**ARL8B, ADP-ribosylation factor-like protein 8B in Felis catus [M3VVB1]**

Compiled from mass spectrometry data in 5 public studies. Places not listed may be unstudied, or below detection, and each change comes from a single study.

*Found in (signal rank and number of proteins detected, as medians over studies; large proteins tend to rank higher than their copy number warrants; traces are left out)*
• connective tissue  #450 of 1800 (1 study)
• oocytes  #990 of 3200 (1 study)
• renal medulla  #870 of 2400 (1 study)
• blood serum  #710 of 1600 (1 study)
• skeletal muscle  #820 of 2100 (1 study)
• renal cortex  #970 of 2600 (1 study)
• brain  #870 of 1300 (1 study)